PA2667 (MvaT DNA-binding domain-containing protein), Pseudomonas aeruginosa

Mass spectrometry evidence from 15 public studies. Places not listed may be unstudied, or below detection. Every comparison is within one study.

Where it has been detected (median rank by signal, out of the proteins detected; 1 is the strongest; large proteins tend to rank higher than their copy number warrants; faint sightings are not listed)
cultured cells (Pseudomonas aeruginosa with Pseudomonas phage WCHPA-P1); #110 of 3400 (1 study)
intracellular in epithelial cells (Pseudomonas aeruginosa with Homo sapiens); #140 of 4200 (1 study)
cultured cells; #270 of 2800 (10 studies, middle half 210 to 600)
cultured cells (Pseudomonas aeruginosa with Pseudomonas phage phiKZ); #820 of 3000 (2 studies, 560 to 1100)

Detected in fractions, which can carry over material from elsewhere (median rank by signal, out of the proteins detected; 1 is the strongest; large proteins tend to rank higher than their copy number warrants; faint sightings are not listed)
cultured cells, soluble fraction; #130 of 2200 (1 study)
cultured cells, extracellular vesicles; #230 of 1800 (1 study)

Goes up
carbenicillin (4 h) vs untreated 4 h control — Pseudomonas aeruginosa clinical isolate LESB58 grown in cation-adjusted Mueller-Hinton broth — 2.2x (n=4)
oxaborole-resistant mutant 11 vs wild type — Pseudomonas aeruginosa cultured in LB medium to early stationary phase — 2x (n=4)

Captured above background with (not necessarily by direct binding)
heme probe IW02 vs DMSO — probe-labelled, biotin-enriched proteins from Pseudomonas aeruginosa PAO1 cells — 4x (n=4)
heme probe IW28 vs DMSO — probe-labelled, biotin-enriched proteins from Pseudomonas aeruginosa PAO1 cells — 2.3x (n=4)